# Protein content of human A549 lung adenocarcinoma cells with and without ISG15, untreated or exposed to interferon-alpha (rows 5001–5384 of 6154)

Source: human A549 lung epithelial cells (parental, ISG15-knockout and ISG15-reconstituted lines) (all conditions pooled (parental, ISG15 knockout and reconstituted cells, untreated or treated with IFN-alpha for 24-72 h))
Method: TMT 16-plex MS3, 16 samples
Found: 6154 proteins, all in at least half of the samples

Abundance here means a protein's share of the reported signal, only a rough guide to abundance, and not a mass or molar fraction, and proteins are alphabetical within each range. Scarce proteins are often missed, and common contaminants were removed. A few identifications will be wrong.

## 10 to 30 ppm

| symbol | name |
| --- | --- |
| AAMP | Angio-associated migratory cell protein |
| ABRACL | Costars family protein ABRACL |
| ACAD10 | Acyl-CoA dehydrogenase family member 10 |
| ACBD6 | Acyl-CoA-binding domain-containing protein 6 |
| ACSS2 | Acetyl-coenzyme A synthetase, cytoplasmic |
| ADISSP | Adipose-secreted signaling protein |
| ADO | 2-aminoethanethiol dioxygenase |
| AGA | N(4)-(beta-N-acetylglucosaminyl)-L-asparaginase |
| AGAP3 | Arf-GAP with GTPase, ANK repeat and PH domain-containing protein 3 |
| AKTIP | AKT-interacting protein |
| ALG11 | GDP-Man:Man(3)GlcNAc(2)-PP-Dol alpha-1,2-mannosyltransferase |
| ANAPC4 | Anaphase-promoting complex subunit 4 |
| ANGEL2 | Protein angel homolog 2 |
| ANK1 | Ankyrin-1 |
| ANKRD11 | Ankyrin repeat domain-containing protein 11 |
| ANKRD17 | Ankyrin repeat domain-containing protein 17 |
| ANKRD52 | Serine/threonine-protein phosphatase 6 regulatory ankyrin repeat subunit C |
| AP1G2 | AP-1 complex subunit gamma-like 2 |
| AP4M1 | AP-4 complex subunit mu-1 |
| APOO | MICOS complex subunit MIC26 |
| ARB2A | Cotranscriptional regulator ARB2A |
| ARHGAP27 | Rho GTPase-activating protein 27 |
| ARHGAP29 | Rho GTPase-activating protein 29 |
| ARIH2 | E3 ubiquitin-protein ligase ARIH2 |
| ARRDC1 | Arrestin domain-containing protein 1 |
| ASB9 | Ankyrin repeat and SOCS box protein 9 |
| ASXL2 | Putative Polycomb group protein ASXL2 |
| ATG12 | Ubiquitin-like protein ATG12 |
| ATG9A | Autophagy-related protein 9A |
| ATP13A3 | Polyamine-transporting ATPase 13A3 |
| ATXN1L | Ataxin-1-like |
| ATXN7L3B | Ataxin-7-like protein 3B |
| B4GAT1 | Beta-1,4-glucuronyltransferase 1 |
| BANP | Protein BANP |
| BID | BH3-interacting domain death agonist |
| BIN3 | Bridging integrator 3 |
| BLOC1S2 | Biogenesis of lysosome-related organelles complex 1 subunit 2 |
| BLOC1S6 | Biogenesis of lysosome-related organelles complex 1 subunit 6 |
| BLTP2 | Bridge-like lipid transfer protein family member 2 |
| BMI1 | Polycomb complex protein BMI-1 |
| BRAP | BRCA1-associated protein |
| BRCA1 | Breast cancer type 1 susceptibility protein |
| BRD9 | Bromodomain-containing protein 9 |
| BRI3BP | BRI3-binding protein |
| BRIP1 | Fanconi anemia group J protein |
| BRWD1 | Bromodomain and WD repeat-containing protein 1 |
| BST2 | Bone marrow stromal antigen 2 |
| BTD | Biotinidase |
| BTN3A3 | Butyrophilin subfamily 3 member A3 |
| C1orf122 | Uncharacterized protein C1orf122 |
| CABIN1 | Calcineurin-binding protein cabin-1 |
| CACUL1 | CDK2-associated and cullin domain-containing protein 1 |
| CBLB | E3 ubiquitin-protein ligase CBL-B |
| CCDC167 | Coiled-coil domain-containing protein 167 |
| CCN1 | CCN family member 1 |
| CCNL1 | Cyclin-L1 |
| CD40 | Tumor necrosis factor receptor superfamily member 5 |
| CDC7 | Cell division cycle 7-related protein kinase |
| CDK16 | Cyclin-dependent kinase 16 |
| CDKN1B | Cyclin-dependent kinase inhibitor 1B |
| CEBPG | CCAAT/enhancer-binding protein gamma |
| CEP112 | Centrosomal protein of 112 kDa |
| CEP44 | Centrosomal protein of 44 kDa |
| CERS2 | Ceramide synthase 2 |
| CGN | Cingulin |
| CHM | Rab proteins geranylgeranyltransferase component A 1 |
| CHN1 | N-chimaerin |
| CHRAC1 | Chromatin accessibility complex protein 1 |
| CIZ1 | Cip1-interacting zinc finger protein |
| CLCN3 | H(+)/Cl(-) exchange transporter 3 |
| CLDN2 | Claudin-2 |
| CLK3 | Dual specificity protein kinase CLK3 |
| CLNS1A | Methylosome subunit pICln |
| CNNM2 | Metal transporter CNNM2 |
| CNNM4 | Metal transporter CNNM4 |
| CNOT11 | CCR4-NOT transcription complex subunit 11 |
| CNPY4 | Protein canopy homolog 4 |
| COA1 | Cytochrome c oxidase assembly factor 1 homolog |
| COMMD9 | COMM domain-containing protein 9 |
| COPS7B | COP9 signalosome complex subunit 7b |
| CORO1A | Coronin-1A |
| CPM | Carboxypeptidase M |
| CROCC | Rootletin |
| CSGALNACT1 | Chondroitin sulfate N-acetylgalactosaminyltransferase 1 |
| CSRP2 | Cysteine and glycine-rich protein 2 |
| DAB2 | Disabled homolog 2 |
| DCP1B | mRNA-decapping enzyme 1B |
| DCUN1D4 | DCN1-like protein 4 |
| DEGS1 | Sphingolipid delta(4)-desaturase DES1 |
| DENND3 | DENN domain-containing protein 3 |
| DENND4A | C-myc promoter-binding protein |
| DGKE | Diacylglycerol kinase epsilon |
| DHPS | Deoxyhypusine synthase |
| DKK1 | Dickkopf-related protein 1 |
| DNAJB14 | DnaJ homolog subfamily B member 14 |
| DNAJC25 | DnaJ homolog subfamily C member 25 |
| DNTTIP1 | Deoxynucleotidyltransferase terminal-interacting protein 1 |
| DOCK11 | Dedicator of cytokinesis protein 11 |
| DOP1B | Protein DOP1B |
| DPH5 | Diphthine methyl ester synthase |
| DPP7 | Dipeptidyl peptidase 2 |
| DYRK1A | Dual specificity tyrosine-phosphorylation-regulated kinase 1A |
| EDC3 | Enhancer of mRNA-decapping protein 3 |
| EDRF1 | Erythroid differentiation-related factor 1 |
| EIF4EBP1 | Eukaryotic translation initiation factor 4E-binding protein 1 |
| ELF1 | ETS-related transcription factor Elf-1 |
| ELF3 | ETS-related transcription factor Elf-3 |
| ELF4 | ETS-related transcription factor Elf-4 |
| EOGT | EGF domain-specific O-linked N-acetylglucosamine transferase |
| EPC1 | Enhancer of polycomb homolog 1 |
| EPCAM | Epithelial cell adhesion molecule |
| EPHX2 | Bifunctional epoxide hydrolase 2 |
| ERCC2 | General transcription and DNA repair factor IIH helicase subunit XPD |
| ERICH1 | Glutamate-rich protein 1 |
| FADD | FAS-associated death domain protein |
| FAM111A | Serine protease FAM111A |
| FAM118B | Protein FAM118B |
| FAM76A | Protein FAM76A |
| FBXL20 | F-box/LRR-repeat protein 20 |
| FBXO3 | F-box only protein 3 |
| FCHSD1 | F-BAR and double SH3 domains protein 1 |
| FERMT1 | Fermitin family homolog 1 |
| FKBP11 | Peptidyl-prolyl cis-trans isomerase FKBP11 |
| FNTA | Protein farnesyltransferase/geranylgeranyltransferase type-1 subunit alpha |
| FRMD3 | FERM domain-containing protein 3 |
| FRMD5 | FERM domain-containing protein 5 |
| GABRA5 | Gamma-aminobutyric acid receptor subunit alpha-5 |
| GALNS | N-acetylgalactosamine-6-sulfatase |
| GALNT3 | Polypeptide N-acetylgalactosaminyltransferase 3 |
| GCFC2 | Intron Large complex component GCFC2 |
| GEMIN8 | Gem-associated protein 8 |
| GGA2 | ADP-ribosylation factor-binding protein GGA2 |
| GID8 | Glucose-induced degradation protein 8 homolog |
| GIGYF1 | GRB10-interacting GYF protein 1 |
| GINS1 | DNA replication complex GINS protein PSF1 |
| GLIPR1 | Glioma pathogenesis-related protein 1 |
| GLIPR2 | Golgi-associated plant pathogenesis-related protein 1 |
| GMNN | Geminin |
| GMPR | GMP reductase 1 |
| GNG11 | Guanine nucleotide-binding protein G(I)/G(S)/G(O) subunit gamma-11 |
| GPALPP1 | GPALPP motifs-containing protein 1 |
| GPAT3 | Glycerol-3-phosphate acyltransferase 3 |
| GPC6 | Glypican-6 |
| GPR180 | Integral membrane protein GPR180 |
| GRPEL2 | GrpE protein homolog 2, mitochondrial |
| GSPT2 | Eukaryotic peptide chain release factor GTP-binding subunit ERF3B |
| GTF2A2 | Transcription initiation factor IIA subunit 2 |
| GTF2H3 | General transcription factor IIH subunit 3 |
| GTF2H4 | General transcription factor IIH subunit 4 |
| GTF2H5 | General transcription factor IIH subunit 5 |
| GTPBP2 | GTP-binding protein 2 |
| HAUS4 | HAUS augmin-like complex subunit 4 |
| HDAC3 | Histone deacetylase 3 |
| HELZ | Probable helicase with zinc finger domain |
| HEXIM2 | Protein HEXIM2 |
| HGH1 | Protein HGH1 homolog |
| HPS5 | BLOC-2 complex member HPS5 |
| HYCC1 | Hyccin |
| ICE2 | Little elongation complex subunit 2 |
| IFT140 | Intraflagellar transport protein 140 homolog |
| IFT25 | Intraflagellar transport protein 25 homolog |
| IFT81 | Intraflagellar transport protein 81 homolog |
| IGFBP7 | Insulin-like growth factor-binding protein 7 |
| IL13RA1 | Interleukin-13 receptor subunit alpha-1 |
| ING1 | Inhibitor of growth protein 1 |
| ING2 | Inhibitor of growth protein 2 |
| INTS2 | Integrator complex subunit 2 |
| INTS8 | Integrator complex subunit 8 |
| IRAK1 | Interleukin-1 receptor-associated kinase 1 |
| IRAK4 | Interleukin-1 receptor-associated kinase 4 |
| ISCA1 | Iron-sulfur cluster assembly 1 homolog, mitochondrial |
| ITFG1 | T-cell immunomodulatory protein |
| JAGN1 | Protein jagunal homolog 1 |
| JUNB | Transcription factor JunB |
| KANSL1 | KAT8 regulatory NSL complex subunit 1 |
| KCMF1 | E3 ubiquitin-protein ligase KCMF1 |
| KCNMA1 | Calcium-activated potassium channel subunit alpha-1 |
| KDM3A | Lysine-specific demethylase 3A |
| KDSR | 3-ketodihydrosphingosine reductase |
| KIF13A | Kinesin-like protein KIF13A |
| KIRREL1 | Kin of IRRE-like protein 1 |
| KLHDC4 | Kelch domain-containing protein 4 |
| KSR1 | Kinase suppressor of Ras 1 |
| KTI12 | Protein KTI12 homolog |
| L3MBTL2 | Lethal(3)malignant brain tumor-like protein 2 |
| LIG4 | DNA ligase 4 |
| LIN54 | Protein lin-54 homolog |
| LIN9 | Protein lin-9 homolog |
| LMAN2L | VIP36-like protein |
| LRCH3 | DISP complex protein LRCH3 |
| LRP6 | Low-density lipoprotein receptor-related protein 6 |
| LRRC20 | Leucine-rich repeat-containing protein 20 |
| LXN | Latexin |
| MAFK | Transcription factor MafK |
| MAGED1 | Melanoma-associated antigen D1 |
| MAP3K21 | Mitogen-activated protein kinase kinase kinase 21 |
| MAPKAPK2 | MAP kinase-activated protein kinase 2 |
| MARCHF5 | E3 ubiquitin-protein ligase MARCHF5 |
| MED13 | Mediator of RNA polymerase II transcription subunit 13 |
| MED27 | Mediator of RNA polymerase II transcription subunit 27 |
| METTL15 | 12S rRNA N(4)-cytidine methyltransferase METTL15 |
| MGAT4B | Alpha-1,3-mannosyl-glycoprotein 4-beta-N-acetylglucosaminyltransferase B |
| Mgu | Uroporphyrinogen-III synthase |
| MMAA | Methylmalonic aciduria type A protein, mitochondrial |
| MND1 | Meiotic nuclear division protein 1 homolog |
| MPDU1 | Mannose-P-dolichol utilization defect 1 protein |
| MPP1 | 55 kDa erythrocyte membrane protein |
| MRPL18 | Large ribosomal subunit protein uL18m |
| MRPL23 | Large ribosomal subunit protein uL23m |
| MRPL34 | Large ribosomal subunit protein bL34m |
| MRPS18C | Small ribosomal subunit protein bS18m |
| MSL1 | Male-specific lethal 1 homolog |
| MT-ATP6 | ATP synthase F(0) complex subunit a |
| MTA3 | Metastasis-associated protein MTA3 |
| MTARC1 | Mitochondrial amidoxime-reducing component 1 |
| MTARC2 | Mitochondrial amidoxime reducing component 2 |
| MUC13 | Mucin-13 |
| MYD88 | Myeloid differentiation primary response protein MyD88 |
| MZT1 | Mitotic-spindle organizing protein 1 |
| NAA20 | N-alpha-acetyltransferase 20 |
| NCAPH2 | Condensin-2 complex subunit H2 |
| NCOA6 | Nuclear receptor coactivator 6 |
| NEDD4L | E3 ubiquitin-protein ligase NEDD4-like |
| NEK4 | Serine/threonine-protein kinase Nek4 |
| NFKBIB | NF-kappa-B inhibitor beta |
| NHLRC3 | NHL repeat-containing protein 3 |
| NIF3L1 | NIF3-like protein 1 |
| NKAP | NF-kappa-B-activating protein |
| NKTR | NK-tumor recognition protein |
| NOL3 | Nucleolar protein 3 |
| NOTCH2 | Neurogenic locus notch homolog protein 2 |
| NPM3 | Nucleoplasmin-3 |
| NUDT19 | Acyl-coenzyme A diphosphatase NUDT19 |
| NUMBL | Numb-like protein |
| NUSAP1 | Nucleolar and spindle-associated protein 1 |
| OMA1 | Metalloendopeptidase OMA1, mitochondrial |
| ORC1 | Origin recognition complex subunit 1 |
| OSMR | Oncostatin-M-specific receptor subunit beta |
| OSTM1 | Osteopetrosis-associated transmembrane protein 1 |
| OTUD5 | OTU domain-containing protein 5 |
| OXCT1 | Succinyl-CoA:3-ketoacid coenzyme A transferase 1, mitochondrial |
| P2RX4 | P2X purinoceptor 4 |
| P3H2 | Prolyl 3-hydroxylase 2 |
| PANK4 | 4'-phosphopantetheine phosphatase |
| PARL | Presenilin-associated rhomboid-like protein, mitochondrial |
| PARP10 | Protein mono-ADP-ribosyltransferase PARP10 |
| PBLD | Phenazine biosynthesis-like domain-containing protein |
| PDCD2L | Programmed cell death protein 2-like |
| PDSS2 | All trans-polyprenyl-diphosphate synthase PDSS2 |
| PHF12 | PHD finger protein 12 |
| PIGA | Phosphatidylinositol N-acetylglucosaminyltransferase subunit A |
| PISD | Phosphatidylserine decarboxylase proenzyme, mitochondrial |
| PLEKHG3 | Pleckstrin homology domain-containing family G member 3 |
| PMM1 | Phosphomannomutase 1 |
| PNKD | Probable thioesterase PNKD |
| PNPLA2 | Patatin-like phospholipase domain-containing protein 2 |
| PNPLA4 | Patatin-like phospholipase domain-containing protein 4 |
| POLB | DNA polymerase beta |
| PRKAG1 | 5'-AMP-activated protein kinase subunit gamma-1 |
| PRKAR2B | cAMP-dependent protein kinase type II-beta regulatory subunit |
| PRUNE1 | Exopolyphosphatase PRUNE1 |
| PSEN1 | Presenilin-1 |
| PTBP2 | Polypyrimidine tract-binding protein 2 |
| PTDSS2 | Phosphatidylserine synthase 2 |
| PTP4A2 | Protein tyrosine phosphatase type IVA 2 |
| R3HCC1 | R3H and coiled-coil domain-containing protein 1 |
| RAB43 | Ras-related protein Rab-43 |
| RABEPK | Rab9 effector protein with kelch motifs |
| RAD51AP1 | RAD51-associated protein 1 |
| RAD9A | Cell cycle checkpoint control protein RAD9A |
| RAP1GAP | Rap1 GTPase-activating protein 1 |
| RBMX2 | RNA-binding motif protein, X-linked 2 |
| RBX1 | E3 ubiquitin-protein ligase RBX1 |
| RERE | Arginine-glutamic acid dipeptide repeats protein |
| RFXAP | Regulatory factor X-associated protein |
| RGS20 | Regulator of G-protein signaling 20 |
| RIC8A | Chaperone Ric-8A |
| RILP | Rab-interacting lysosomal protein |
| RIMOC1 | RAB7A-interacting MON1-CCZ1 complex subunit 1 |
| RMI1 | RecQ-mediated genome instability protein 1 |
| RMI2 | RecQ-mediated genome instability protein 2 |
| RNASET2 | Ribonuclease T2 |
| RNF169 | E3 ubiquitin-protein ligase RNF169 |
| RPF1 | Ribosome production factor 1 |
| RPP14 | Ribonuclease P protein subunit p14 |
| RRP36 | Ribosomal RNA processing protein 36 homolog |
| RXRB | Retinoic acid receptor RXR-beta |
| SARAF | Store-operated calcium entry-associated regulatory factor |
| SARG | Specifically androgen-regulated gene protein |
| SCAI | Protein SCAI |
| SCRN3 | Secernin-3 |
| SCYL3 | Protein-associating with the carboxyl-terminal domain of ezrin |
| SELENOF | Selenoprotein F |
| SERPINI1 | Neuroserpin |
| SGTB | Small glutamine-rich tetratricopeptide repeat-containing protein beta |
| SH3RF1 | E3 ubiquitin-protein ligase SH3RF1 |
| SLC1A4 | Neutral amino acid transporter A |
| SLC25A17 | Peroxisomal membrane protein PMP34 |
| SLC25A21 | Mitochondrial 2-oxodicarboxylate carrier |
| SLC29A1 | Equilibrative nucleoside transporter 1 |
| SMG7 | Nonsense-mediated mRNA decay factor SMG7 |
| SMIM19 | Small integral membrane protein 19 |
| SNIP1 | Smad nuclear-interacting protein 1 |
| SNX15 | Sorting nexin-15 |
| SORBS3 | Vinexin |
| SP140 | Nuclear body protein SP140 |
| SP2 | Transcription factor Sp2 |
| SP3 | Transcription factor Sp3 |
| SPINDOC | Spindlin interactor and repressor of chromatin-binding protein |
| SREBF1 | Sterol regulatory element-binding protein 1 |
| STAU2 | Double-stranded RNA-binding protein Staufen homolog 2 |
| STEAP1 | STEAP1 protein |
| STK11IP | Serine/threonine-protein kinase 11-interacting protein |
| SUCO | SUN domain-containing ossification factor |
| SUDS3 | Sin3 histone deacetylase corepressor complex component SDS3 |
| SUPT20H | Transcription factor SPT20 homolog |
| SUSD2 | Sushi domain-containing protein 2 |
| SYNGR2 | Synaptogyrin-2 |
| SYNPO2 | Synaptopodin-2 |
| SZRD1 | SUZ RNA-binding domain-containing |
| TANC1 | Protein TANC1 |
| TASOR2 | Protein TASOR 2 |
| TBC1D17 | TBC1 domain family member 17 |
| TBCK | TBC domain-containing protein kinase-like protein |
| TCF25 | Ribosome quality control complex subunit TCF25 |
| TDRP | Testis development-related protein |
| TENT2 | Poly(A) RNA polymerase GLD2 |
| TEX2 | Testis-expressed protein 2 |
| TGIF1 | Homeobox protein TGIF1 |
| TGS1 | Trimethylguanosine synthase |
| THTPA | Thiamine-triphosphatase |
| TIMM22 | Mitochondrial import inner membrane translocase subunit Tim22 |
| TIMM29 | Mitochondrial import inner membrane translocase subunit Tim29 |
| TIPIN | TIMELESS-interacting protein |
| TMEM132A | Transmembrane protein 132A |
| TMEM19 | Transmembrane protein 19 |
| TMEM223 | Transmembrane protein 223 |
| TMEM33 | Transmembrane protein 33 |
| TMEM63A | Mechanosensitive cation channel TMEM63A |
| TMEM65 | Transmembrane protein 65 |
| TNFAIP1 | BTB/POZ domain-containing adapter for CUL3-mediated RhoA degradation protein 2 |
| TOR3A | Torsin-3A |
| TPBG | Trophoblast glycoprotein |
| TPCN1 | Two pore channel protein 1 |
| TRADD | Tumor necrosis factor receptor type 1-associated DEATH domain protein |
| TRAF3IP1 | TRAF3-interacting protein 1 |
| TRAM1 | Translocating chain-associated membrane protein 1 |
| TRAPPC6B | Trafficking protein particle complex subunit 6B |
| TRMT61B | tRNA (adenine(58)-N(1))-methyltransferase, mitochondrial |
| TSC1 | Hamartin |
| TTC13 | Tetratricopeptide repeat protein 13 |
| TTYH3 | Protein tweety homolog 3 |
| TVP23B | Golgi apparatus membrane protein TVP23 homolog B |
| TXNL4A | Thioredoxin-like protein 4A |
| UBE2C | Ubiquitin-conjugating enzyme E2 C |
| UBE2D3 | Ubiquitin-conjugating enzyme E2 D3 |
| UBE2L6 | Ubiquitin/ISG15-conjugating enzyme E2 L6 |
| UBE2Q1 | Ubiquitin-conjugating enzyme E2 Q1 |
| UBN1 | Ubinuclein-1 |
| UPF3A | Regulator of nonsense transcripts 3A |
| USF1 | Upstream stimulatory factor 1 |
| USP13 | Ubiquitin carboxyl-terminal hydrolase 13 |
| USP22 | Ubiquitin carboxyl-terminal hydrolase 22 |
| USP40 | Ubiquitin carboxyl-terminal hydrolase 40 |
| USP42 | Ubiquitin carboxyl-terminal hydrolase 42 |
| VKORC1 | Vitamin K epoxide reductase complex subunit 1 |
| VPS13D | Intermembrane lipid transfer protein VPS13D |
| VTI1A | Vesicle transport through interaction with t-SNAREs homolog 1A |
| WDR45B | WD repeat domain phosphoinositide-interacting protein 3 |
| WRAP53 | Telomerase Cajal body protein 1 |
| WRN | Bifunctional 3'-5' exonuclease/ATP-dependent helicase WRN |
| ZBTB14 | Zinc finger and BTB domain-containing protein 14 |
| ZBTB20 | Zinc finger and BTB domain-containing protein 20 |
| ZC3H8 | Zinc finger CCCH domain-containing protein 8 |
| ZCCHC4 | rRNA N(6)-adenosine-methyltransferase ZCCHC4 |
| ZCCHC9 | Zinc finger CCHC domain-containing protein 9 |
| ZDHHC13 | Palmitoyltransferase ZDHHC13 |
| ZEB1 | Zinc finger E-box-binding homeobox 1 |
| ZGPAT | Zinc finger CCCH-type with G patch domain-containing protein |
| ZNF219 | Zinc finger protein 219 |
| ZNF462 | Zinc finger protein 462 |
| ZNF48 | Zinc finger protein 48 |
| ZNF629 | Zinc finger protein 629 |
| ZWILCH | Protein zwilch homolog |